## Proteins co-purifying with the HA-tagged short isoform of PRRC2B from human HEK293T cells, compared with an HA-mCherry control

PRRC2B is an intrinsically disordered RNA-binding protein involved in translation initiation, and it occurs as a major long isoform and a minor short isoform produced by alternative splicing. The short isoform lacks the arginine/glycine-rich region of the long one. The HA-tagged short isoform was transiently expressed in HEK293T cells and pulled down with anti-HA beads, and HA-mCherry pull-downs served as the background control.

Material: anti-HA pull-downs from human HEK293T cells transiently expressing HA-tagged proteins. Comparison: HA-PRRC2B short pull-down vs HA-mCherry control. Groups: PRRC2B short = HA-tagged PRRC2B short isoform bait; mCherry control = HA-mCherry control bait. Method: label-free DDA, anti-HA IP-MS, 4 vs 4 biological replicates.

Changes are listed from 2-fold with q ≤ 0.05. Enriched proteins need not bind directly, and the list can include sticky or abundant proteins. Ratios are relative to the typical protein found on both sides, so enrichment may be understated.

Of 988 proteins tested, 53 were enriched.

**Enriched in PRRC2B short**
EIF4G2 — 650-fold, 4/4 agree
PRRC2B — 220-fold, 4/4 agree
EIF3E — 150-fold, 4/4 agree
EIF3M — 130-fold, 4/4 agree
EIF3A — 120-fold, 4/4 agree
EIF3C/EIF3CL — 110-fold, 4/4 agree
EIF1/EIF1B — 98-fold, 4/4 agree
EIF3J — 78-fold, 4/4 agree
EIF3H — 74-fold, 4/4 agree
EIF2S2 — 56-fold, 4/4 agree
EIF3B — 52-fold, 4/4 agree
EIF3L — 49-fold, 4/4 agree
EIF3G — 39-fold, 4/4 agree
EIF2S1 — 36-fold, 4/4 agree
EIF3F — 35-fold, 4/4 agree
EIF3I — 31-fold, 4/4 agree
EIF3K — 28-fold, 4/4 agree
EIF2S3/EIF2S3B — 27-fold, 4/4 agree
EIF3D — 27-fold, 4/4 agree
RPSA — 7.8-fold, 4/4 agree
RPS8 — 7.5-fold, 4/4 agree
RACK1 — 6.9-fold, 4/4 agree
RPS16 — 6.1-fold, 4/4 agree
RPS3A — 6-fold, 4/4 agree
FAU — 6-fold, 4/4 agree
RPS2 — 5.8-fold, 4/4 agree
RPS19 — 5.6-fold, 4/4 agree
RPS3 — 5.5-fold, 4/4 agree
RPS25 — 5.2-fold, 4/4 agree
RPS29 — 5.2-fold, 4/4 agree
RPS20 — 5.1-fold, 4/4 agree
RPS21 — 5-fold, 4/4 agree
RPS14 — 4.9-fold, 4/4 agree
RPS24 — 4.9-fold, 4/4 agree
RPS7 — 4.8-fold, 4/4 agree
RPS9 — 4.7-fold, 4/4 agree
RPS18 — 4.6-fold, 4/4 agree
RPS13 — 4.6-fold, 4/4 agree
RPS23 — 4.5-fold, 4/4 agree
RPS4X — 4.5-fold, 4/4 agree
RPS11 — 4.3-fold, 4/4 agree
RPS17 — 4.2-fold, 4/4 agree
RPS5 — 4.1-fold, 4/4 agree
RPS6 — 3.9-fold, 4/4 agree
RPS15A — 3.6-fold, 4/4 agree
RPS27 — 3.5-fold, 4/4 agree
FAM98A — 2.9-fold, 4/4 agree

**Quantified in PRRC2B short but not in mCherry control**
DHX29 — 4/4 replicates
ZNF746 — 4/4 replicates
SDC2 — 4/4 replicates
ASCC2 — 4/4 replicates
EIF4A2 — 4/4 replicates
ASCC1 — 4/4 replicates

The enriched proteins form a compact translation initiation set. It includes eIF4G2, the eIF3 complex, eIF2, eIF1 and many 40S ribosomal proteins, among them RACK1, RPSA and RPS3A. The bait was overexpressed, so some partners may be recovered above their natural level.